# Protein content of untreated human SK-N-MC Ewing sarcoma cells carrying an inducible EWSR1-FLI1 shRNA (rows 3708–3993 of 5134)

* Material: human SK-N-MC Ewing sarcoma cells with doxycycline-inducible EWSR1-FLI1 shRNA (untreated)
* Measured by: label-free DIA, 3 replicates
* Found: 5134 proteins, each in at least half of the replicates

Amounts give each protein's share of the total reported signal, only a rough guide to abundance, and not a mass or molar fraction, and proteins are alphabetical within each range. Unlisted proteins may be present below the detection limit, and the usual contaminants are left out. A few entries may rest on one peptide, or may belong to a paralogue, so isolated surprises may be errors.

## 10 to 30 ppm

| Gene | Protein id | Protein name |
| --- | --- | --- |
| AACS | Q86V21 | Acetoacetyl-CoA synthetase |
| AAGAB | Q6PD74 | Alpha- and gamma-adaptin-binding protein p34 |
| AATF | Q9NY61 | Protein AATF |
| ABR | Q12979 | Active breakpoint cluster region-related protein |
| ACSF3 | Q4G176 | Malonate--CoA ligase ACSF3, mitochondrial |
| ADO | Q96SZ5 | 2-aminoethanethiol dioxygenase |
| AGFG1 | P52594 | Arf-GAP domain and FG repeat-containing protein 1 |
| ARL8A | Q96BM9 | ADP-ribosylation factor-like protein 8A |
| ATP11C | Q8NB49 | Phospholipid-transporting ATPase IG |
| BLM | P54132 | RecQ-like DNA helicase BLM |
| BUB1B | O60566 | Mitotic checkpoint serine/threonine-protein kinase BUB1 beta |
| C17orf75 | Q9HAS0 | Protein Njmu-R1 |
| CARD11 | Q9BXL7 | Caspase recruitment domain-containing protein 11 |
| CC2D1A | Q6P1N0 | Coiled-coil and C2 domain-containing protein 1A |
| CCDC97 | Q96F63 | Coiled-coil domain-containing protein 97 |
| CDC34 | P49427 | Ubiquitin-conjugating enzyme E2 R1 |
| CDS2 | O95674 | Phosphatidate cytidylyltransferase 2 |
| CFAP298 | P57076 | Cilia- and flagella-associated protein 298 |
| CHEK1 | O14757 | Serine/threonine-protein kinase Chk1 |
| CLN6 | Q9NWW5 | Ceroid-lipofuscinosis neuronal protein 6 |
| CNTN1 | Q12860 | Contactin-1 |
| COMMD1 | Q8N668 | COMM domain-containing protein 1 |
| COQ5 | Q5HYK3 | 2-methoxy-6-polyprenyl-1,4-benzoquinol methylase, mitochondrial |
| COX11 | Q9Y6N1 | Cytochrome c oxidase assembly protein COX11, mitochondrial |
| COX20 | Q5RI15 | Cytochrome c oxidase assembly protein COX20, mitochondrial |
| CPNE8 | Q86YQ8 | Copine-8 |
| CRBN | Q96SW2 | Protein cereblon |
| CSNK1A1 | P48729 | Casein kinase I isoform alpha |
| CSNK1D | P48730 | Casein kinase I isoform delta |
| CWC15 | Q9P013 | Spliceosome-associated protein CWC15 homolog |
| DDX20 | Q9UHI6 | Probable ATP-dependent RNA helicase DDX20 |
| DIAPH3 | Q9NSV4 | Protein diaphanous homolog 3 |
| DNMBP | Q6XZF7 | Dynamin-binding protein |
| EHBP1L1 | Q8N3D4 | EH domain-binding protein 1-like protein 1 |
| ELP4 | Q96EB1 | Elongator complex protein 4 |
| EMC8 | O43402 | ER membrane protein complex subunit 8 |
| EPDR1 | Q9UM22 | Mammalian ependymin-related protein 1 |
| EPHB4 | P54760 | Ephrin type-B receptor 4 |
| ERCC2 | P18074 | General transcription and DNA repair factor IIH helicase subunit XPD |
| FAM120C | Q9NX05 | Constitutive coactivator of PPAR-gamma-like protein 2 |
| FAR1 | Q8WVX9 | Fatty acyl-CoA reductase 1 |
| FGD1 | P98174 | FYVE, RhoGEF and PH domain-containing protein 1 |
| FRG1 | Q14331 | Protein FRG1 |
| FRYL | O94915 | Protein furry homolog-like |
| FTSJ1 | Q9UET6 | tRNA (cytidine(32)/guanosine(34)-2'-O)-methyltransferase |
| GCLM | P48507 | Glutamate--cysteine ligase regulatory subunit |
| GNB4 | Q9HAV0 | Guanine nucleotide-binding protein subunit beta-4 |
| GRK2 | P25098 | Beta-adrenergic receptor kinase 1 |
| GYG2 | O15488 | Glycogenin-2 |
| H3-4 | Q16695 | Histone H3.1t |
| HECTD4 | Q9Y4D8 | Probable E3 ubiquitin-protein ligase HECTD4 |
| HPCAL1 | P37235 | Hippocalcin-like protein 1 |
| HS2ST1 | Q7LGA3 | Heparan sulfate 2-O-sulfotransferase 1 |
| INPP5B | P32019 | Type II inositol 1,4,5-trisphosphate 5-phosphatase |
| INTS6 | Q9UL03 | Integrator complex subunit 6 |
| IRF2BP1 | Q8IU81 | Interferon regulatory factor 2-binding protein 1 |
| KIRREL1 | Q96J84 | Kin of IRRE-like protein 1 |
| LINC00479 | Q96M42 | Putative uncharacterized protein encoded by LINC00479 |
| LIPA | P38571 | Lysosomal acid lipase/cholesteryl ester hydrolase |
| MAEA | Q7L5Y9 | E3 ubiquitin-protein transferase MAEA |
| MAPK9 | P45984 | Mitogen-activated protein kinase 9 |
| MARF1 | Q9Y4F3 | Meiosis regulator and mRNA stability factor 1 |
| MCAT | Q8IVS2 | Malonyl-CoA-acyl carrier protein transacylase, mitochondrial |
| MECP2 | P51608 | Methyl-CpG-binding protein 2 |
| METTL1 | Q9UBP6 | tRNA (guanine-N(7)-)-methyltransferase |
| MFAP1 | P55081 | Microfibrillar-associated protein 1 |
| MORF4L2 | Q15014 | Mortality factor 4-like protein 2 |
| MRPL53 | Q96EL3 | Large ribosomal subunit protein mL53 |
| MTMR9 | Q96QG7 | Myotubularin-related protein 9 |
| NECTIN2 | Q92692 | Nectin-2 |
| NEDD4 | P46934 | E3 ubiquitin-protein ligase NEDD4 |
| NOL7 | Q9UMY1 | U3 small nucleolar RNA-associated protein NOL7 |
| PARVA | Q9NVD7 | Alpha-parvin |
| PDE6D | O43924 | Retinal rod rhodopsin-sensitive cGMP 3',5'-cyclic phosphodiesterase subunit delta |
| PFKFB3 | Q16875 | 6-phosphofructo-2-kinase/fructose-2,6-bisphosphatase 3 |
| PHF3 | Q92576 | PHD finger protein 3 |
| PLCH1 | Q4KWH8 | 1-phosphatidylinositol 4,5-bisphosphate phosphodiesterase eta-1 |
| POP7 | O75817 | Ribonuclease P protein subunit p20 |
| PSMG4 | Q5JS54 | Proteasome assembly chaperone 4 |
| PTGIS | Q16647 | Prostacyclin synthase |
| PTPRB | P23467 | Receptor-type tyrosine-protein phosphatase beta |
| QRSL1 | Q9H0R6 | Glutamyl-tRNA(Gln) amidotransferase subunit A, mitochondrial |
| RAB4B | P61018 | Ras-related protein Rab-4B |
| RAB8B | Q92930 | Ras-related protein Rab-8B |
| RCL1 | Q9Y2P8 | RNA 3'-terminal phosphate cyclase-like protein |
| RPP25 | Q9BUL9 | Ribonuclease P protein subunit p25 |
| RPS6KA3 | P51812 | Ribosomal protein S6 kinase alpha-3 |
| RPS6KB1 | P23443 | Ribosomal protein S6 kinase beta-1 |
| SCAMP1 | O15126 | Secretory carrier-associated membrane protein 1 |
| SCFD2 | Q8WU76 | Sec1 family domain-containing protein 2 |
| SEPTIN8 | Q92599 | Septin-8 |
| SETD7 | Q8WTS6 | Histone-lysine N-methyltransferase SETD7 |
| SKA3 | Q8IX90 | Spindle and kinetochore-associated protein 3 |
| SLC39A7 | Q92504 | Zinc transporter SLC39A7 |
| SNRNP27 | Q8WVK2 | U4/U6.U5 small nuclear ribonucleoprotein 27 kDa protein |
| SNX15 | Q9NRS6 | Sorting nexin-15 |
| SSBP3 | Q9BWW4 | Single-stranded DNA-binding protein 3 |
| STX4 | Q12846 | Syntaxin-4 |
| SUMO1 | P63165 | Small ubiquitin-related modifier 1 |
| SUN1 | O94901 | SUN domain-containing protein 1 |
| SURF6 | O75683 | Surfeit locus protein 6 |
| TAPT1 | Q6NXT6 | Transmembrane anterior posterior transformation protein 1 homolog |
| TMEM167A | Q8TBQ9 | Protein kish-A |
| TMEM168 | Q9H0V1 | Transmembrane protein 168 |
| TMEM222 | Q9H0R3 | Transmembrane protein 222 |
| TNS1 | Q9HBL0 | Tensin-1 |
| TRIP4 | Q15650 | Activating signal cointegrator 1 |
| TSPAN3 | O60637 | Tetraspanin-3 |
| TUBG1 | P23258 | Tubulin gamma-1 chain |
| UBAC2 | Q8NBM4 | Ubiquitin-associated domain-containing protein 2 |
| UNG | P13051 | Uracil-DNA glycosylase |
| UNK | Q9C0B0 | RING finger protein unkempt homolog |
| WDR13 | Q9H1Z4 | WD repeat-containing protein 13 |
| WRNIP1 | Q96S55 | ATPase WRNIP1 |
| ZC3H13 | Q5T200 | Zinc finger CCCH domain-containing protein 13 |
| ZFYVE19 | Q96K21 | Abscission/NoCut checkpoint regulator |

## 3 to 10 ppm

| Gene | Accession | Description |
| --- | --- | --- |
| ABAT | P80404 | 4-aminobutyrate aminotransferase, mitochondrial |
| ABHD11 | Q8NFV4 | sn-1-specific diacylglycerol lipase ABHD11 |
| ABI2 | Q9NYB9 | Abl interactor 2 |
| ACTB | P60709 | Actin, cytoplasmic 1 |
| AGMAT | Q9BSE5 | Guanidino acid hydrolase, mitochondrial |
| AGRN | O00468 | Agrin |
| AHCYL2 | Q96HN2 | Adenosylhomocysteinase 3 |
| ARFGAP3 | Q9NP61 | ADP-ribosylation factor GTPase-activating protein 3 |
| ARHGEF25 | Q86VW2 | Rho guanine nucleotide exchange factor 25 |
| ASAH1 | Q13510 | Acid ceramidase |
| ASCC1 | Q8N9N2 | Activating signal cointegrator 1 complex subunit 1 |
| ATF2 | P15336 | Cyclic AMP-dependent transcription factor ATF-2 |
| ATG7 | O95352 | Ubiquitin-like modifier-activating enzyme ATG7 |
| B4GAT1 | O43505 | Beta-1,4-glucuronyltransferase 1 |
| BBS1 | Q8NFJ9 | BBSome complex member BBS1 |
| BET1 | O15155 | BET1 homolog |
| BGN | P21810 | Biglycan |
| CAP2 | P40123 | Adenylyl cyclase-associated protein 2 |
| CASP3 | P42574 | Caspase-3 |
| CASP6 | P55212 | Caspase-6 |
| CCDC80 | Q76M96 | Coiled-coil domain-containing protein 80 |
| CCDC9 | Q9Y3X0 | Coiled-coil domain-containing protein 9 |
| CD276 | Q5ZPR3 | CD276 antigen |
| CDC23 | Q9UJX2 | Cell division cycle protein 23 homolog |
| CHCHD2 | Q9Y6H1 | Coiled-coil-helix-coiled-coil-helix domain-containing protein 2 |
| CHMP1A | Q9HD42 | Charged multivesicular body protein 1a |
| CIAO2A | Q9H5X1 | Cytosolic iron-sulfur assembly component 2A |
| CLCN3 | P51790 | H(+)/Cl(-) exchange transporter 3 |
| CLMP | Q9H6B4 | CXADR-like membrane protein |
| CNKSR2 | Q8WXI2 | Connector enhancer of kinase suppressor of ras 2 |
| CNTRL | Q7Z7A1 | Centriolin |
| COG1 | Q8WTW3 | Conserved oligomeric Golgi complex subunit 1 |
| COMMD3 | Q9UBI1 | COMM domain-containing protein 3 |
| COMMD8 | Q9NX08 | COMM domain-containing protein 8 |
| COX15 | Q7KZN9 | Heme A synthase COX15 |
| CP | P00450 | Ceruloplasmin |
| CTCF | P49711 | Transcriptional repressor CTCF |
| CTSA | P10619 | Lysosomal protective protein |
| CWF19L2 | Q2TBE0 | CWF19-like protein 2 |
| DLGAP4 | Q9Y2H0 | Disks large-associated protein 4 |
| DNAJC1 | Q96KC8 | DnaJ homolog subfamily C member 1 |
| DNAJC19 | Q96DA6 | Mitochondrial import inner membrane translocase subunit TIM14 |
| DPM3 | Q9P2X0 | Dolichol-phosphate mannosyltransferase subunit 3 |
| DPY19L3 | Q6ZPD9 | Protein C-mannosyl-transferase DPY19L3 |
| DYNLL2 | Q96FJ2 | Dynein light chain 2, cytoplasmic |
| DYNLT1 | P63172 | Dynein light chain Tctex-type 1 |
| EIPR1 | Q53HC9 | EARP and GARP complex-interacting protein 1 |
| ELMO1 | Q92556 | Engulfment and cell motility protein 1 |
| EMG1 | Q92979 | Ribosomal RNA small subunit methyltransferase NEP1 |
| ENG | P17813 | Endoglin |
| EPG5 | Q9HCE0 | Ectopic P granules protein 5 homolog |
| ERCC4 | Q92889 | DNA repair endonuclease XPF |
| ERG28 | Q9UKR5 | Ergosterol biosynthetic protein 28 homolog |
| ESRP2 | Q9H6T0 | Epithelial splicing regulatory protein 2 |
| FAM118B | Q9BPY3 | Protein FAM118B |
| FAM8A1 | Q9UBU6 | Protein FAM8A1 |
| FHL1 | Q13642 | Four and a half LIM domains protein 1 |
| FSAF1 | Q8NDD1 | 40S small subunit processome assembly factor 1 |
| GGA1 | Q9UJY5 | ADP-ribosylation factor-binding protein GGA1 |
| GGPS1 | O95749 | Geranylgeranyl pyrophosphate synthase |
| GHITM | Q9H3K2 | Growth hormone-inducible transmembrane protein |
| GKAP1 | Q5VSY0 | G kinase-anchoring protein 1 |
| GOLT1B | Q9Y3E0 | Vesicle transport protein GOT1B |
| GPD1L | Q8N335 | Glycerol-3-phosphate dehydrogenase 1-like protein |
| GSTZ1 | O43708 | Maleylacetoacetate isomerase |
| HMMR | O75330 | Hyaluronan mediated motility receptor |
| HSD17B8 | Q92506 | (3R)-3-hydroxyacyl-CoA dehydrogenase |
| HSPG2 | P98160 | Basement membrane-specific heparan sulfate proteoglycan core protein |
| IFI16 | Q16666 | Gamma-interferon-inducible protein 16 |
| INTS11 | Q5TA45 | Integrator complex subunit 11 |
| IRF2BPL | Q9H1B7 | Probable E3 ubiquitin-protein ligase IRF2BPL |
| ISCA1 | Q9BUE6 | Iron-sulfur cluster assembly 1 homolog, mitochondrial |
| ISY1 | Q9ULR0 | Pre-mRNA-splicing factor ISY1 homolog |
| JAGN1 | Q8N5M9 | Protein jagunal homolog 1 |
| KMT2B | Q9UMN6 | Histone-lysine N-methyltransferase 2B |
| KNOP1 | Q1ED39 | Lysine-rich nucleolar protein 1 |
| KRTCAP2 | Q8N6L1 | Dolichyl-diphosphooligosaccharide--protein glycosyltransferase subunit KCP2 |
| LAGE3 | Q14657 | EKC/KEOPS complex subunit LAGE3 |
| LAMTOR2 | Q9Y2Q5 | Ragulator complex protein LAMTOR2 |
| LEO1 | Q8WVC0 | RNA polymerase-associated protein LEO1 |
| LIMCH1 | Q9UPQ0 | LIM and calponin homology domains-containing protein 1 |
| LMF2 | Q9BU23 | Lipase maturation factor 2 |
| LRWD1 | Q9UFC0 | Leucine-rich repeat and WD repeat-containing protein 1 |
| LSR | Q86X29 | Lipolysis-stimulated lipoprotein receptor |
| MBP | P02686 | Myelin basic protein |
| MFSD10 | Q14728 | Major facilitator superfamily domain-containing protein 10 |
| MT-ND1 | P03886 | NADH-ubiquinone oxidoreductase chain 1 |
| MYCBP | Q99417 | c-Myc-binding protein |
| MYO1A | Q9UBC5 | Unconventional myosin-Ia |
| NEK7 | Q8TDX7 | Serine/threonine-protein kinase Nek7 |
| NFYA | P23511 | Nuclear transcription factor Y subunit alpha |
| NFYC | Q13952 | Nuclear transcription factor Y subunit gamma |
| NMRAL1 | Q9HBL8 | NmrA-like family domain-containing protein 1 |
| NOMO2 | Q5JPE7 | BOS complex subunit NOMO2 |
| NSRP1 | Q9H0G5 | Nuclear speckle splicing regulatory protein 1 |
| NUDT9 | Q9BW91 | ADP-ribose pyrophosphatase, mitochondrial |
| OSBPL3 | Q9H4L5 | Oxysterol-binding protein-related protein 3 |
| PARG | Q86W56 | Poly(ADP-ribose) glycohydrolase |
| PCGF3 | Q3KNV8 | Polycomb group RING finger protein 3 |
| PCLAF | Q15004 | PCNA-associated factor |
| PDK4 | Q16654 | [Pyruvate dehydrogenase (acetyl-transferring)] kinase isozyme 4, mitochondrial |
| PHACTR4 | Q8IZ21 | Phosphatase and actin regulator 4 |
| PHF23 | Q9BUL5 | PHD finger protein 23 |
| PITPNM1 | O00562 | Membrane-associated phosphatidylinositol transfer protein 1 |
| PML | P29590 | Protein PML |
| PPID | Q08752 | Peptidyl-prolyl cis-trans isomerase D |
| PPP4R3B | Q5MIZ7 | Serine/threonine-protein phosphatase 4 regulatory subunit 3B |
| PREPL | Q4J6C6 | Prolyl endopeptidase-like |
| PTGFRN | Q9P2B2 | Prostaglandin F2 receptor negative regulator |
| PTPN2 | P17706 | Tyrosine-protein phosphatase non-receptor type 2 |
| PTPRA | P18433 | Receptor-type tyrosine-protein phosphatase alpha |
| RAB3D | O95716 | Ras-related protein Rab-3D |
| RBMX2 | Q9Y388 | RNA-binding motif protein, X-linked 2 |
| RBX1 | P62877 | E3 ubiquitin-protein ligase RBX1 |
| RFT1 | Q96AA3 | Man(5)GlcNAc(2)-PP-dolichol translocation protein RFT1 |
| RGS9 | O75916 | Regulator of G-protein signaling 9 |
| RHOBTB3 | O94955 | Rho-related BTB domain-containing protein 3 |
| RMND1 | Q9NWS8 | Required for meiotic nuclear division protein 1 homolog |
| RNASEH2C | Q8TDP1 | Ribonuclease H2 subunit C |
| RNF123 | Q5XPI4 | E3 ubiquitin-protein ligase RNF123 |
| RPS19BP1 | Q86WX3 | Active regulator of SIRT1 |
| RPS21 | P63220 | Small ribosomal subunit protein eS21 |
| SCLY | Q96I15 | Selenocysteine lyase |
| SERINC1 | Q9NRX5 | Serine incorporator 1 |
| SIRT5 | Q9NXA8 | NAD-dependent protein deacylase sirtuin-5, mitochondrial |
| SLC30A7 | Q8NEW0 | Zinc transporter 7 |
| SLX9 | Q9NSI2 | Ribosome biogenesis protein SLX9 homolog |
| SMG9 | Q9H0W8 | Nonsense-mediated mRNA decay factor SMG9 |
| SMYD5 | Q6GMV2 | Protein-lysine N-trimethyltransferase SMYD5 |
| SNF8 | Q96H20 | Vacuolar-sorting protein SNF8 |
| SNX17 | Q15036 | Sorting nexin-17 |
| SOD2 | P04179 | Superoxide dismutase [Mn], mitochondrial |
| SORBS1 | Q9BX66 | Sorbin and SH3 domain-containing protein 1 |
| SP140L | Q9H930 | Nuclear body protein SP140-like protein |
| SPIN1 | Q9Y657 | Spindlin-1 |
| SPOUT1 | Q5T280 | 28S rRNA (uridine-N(3))-methyltransferase |
| SPTBN5 | Q9NRC6 | Spectrin beta chain, non-erythrocytic 5 |
| SPTLC2 | O15270 | Serine palmitoyltransferase 2 |
| STAG2 | Q8N3U4 | Cohesin subunit SA-2 |
| SUCO | Q9UBS9 | SUN domain-containing ossification factor |
| SUGP1 | Q8IWZ8 | SURP and G-patch domain-containing protein 1 |
| SUMO2 | P61956 | Small ubiquitin-related modifier 2 |
| SV2A | Q7L0J3 | Synaptic vesicle glycoprotein 2A |
| TAX1BP3 | O14907 | Tax1-binding protein 3 |
| TBC1D8B | Q0IIM8 | TBC1 domain family member 8B |
| TCF12 | Q99081 | Transcription factor 12 |
| TGOLN2 | O43493 | Trans-Golgi network integral membrane protein 2 |
| THUMPD3 | Q9BV44 | tRNA (guanine(6)-N(2))-methyltransferase THUMP3 |
| TIMM22 | Q9Y584 | Mitochondrial import inner membrane translocase subunit Tim22 |
| TM7SF2 | O76062 | Delta(14)-sterol reductase TM7SF2 |
| TMEM87A | Q8NBN3 | Transmembrane protein 87A |
| TRIM21 | P19474 | E3 ubiquitin-protein ligase TRIM21 |
| TRMT2A | Q8IZ69 | tRNA (uracil-5-)-methyltransferase homolog A |
| TRUB1 | Q8WWH5 | Pseudouridylate synthase TRUB1 |
| TTC4 | O95801 | Tetratricopeptide repeat protein 4 |
| UBAP2 | Q5T6F2 | Ubiquitin-associated protein 2 |
| UBE2A | P49459 | Ubiquitin-conjugating enzyme E2 A |
| UBE2G2 | P60604 | Ubiquitin-conjugating enzyme E2 G2 |
| UBE2R2 | Q712K3 | Ubiquitin-conjugating enzyme E2 R2 |
| URM1 | Q9BTM9 | Ubiquitin-related modifier 1 |
| VPS41 | P49754 | Vacuolar protein sorting-associated protein 41 homolog |
| WARS2 | Q9UGM6 | Tryptophan--tRNA ligase, mitochondrial |
| WBP2 | Q969T9 | WW domain-binding protein 2 |
| WDR46 | O15213 | WD repeat-containing protein 46 |
| WDR55 | Q9H6Y2 | WD repeat-containing protein 55 |
| WDR81 | Q562E7 | WD repeat-containing protein 81 |
| YIF1A | O95070 | Protein YIF1A |
| YIF1B | Q5BJH7 | Protein YIF1B |
| YTHDF1 | Q9BYJ9 | YTH domain-containing family protein 1 |
| ZFP91 | Q96JP5 | E3 ubiquitin-protein ligase ZFP91 |